# PF3D7_0611300, ATP synthase-associated protein, putative, Plasmodium falciparum [C6KSV8]

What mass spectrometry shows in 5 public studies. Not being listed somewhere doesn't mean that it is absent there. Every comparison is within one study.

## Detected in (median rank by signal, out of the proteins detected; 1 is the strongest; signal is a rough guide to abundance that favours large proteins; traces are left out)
  stage V gametocytes  #450 of 2300 (1 study)
  gametocytes  #780 of 4300 (1 study)
  cultured cells  #1400 of 3800 (2 studies, 670 to 2000)
  cultured cells (Plasmodium falciparum with Homo sapiens)  #1500 of 2500 (1 study)
  asexual blood stage (Plasmodium falciparum with Homo sapiens)  #3000 of 5900 (1 study)

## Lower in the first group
  GD1 knockout vs wild type, day 5 [Plasmodium falciparum gametocytes in cultured human red blood cells]: 1.9x (n=5)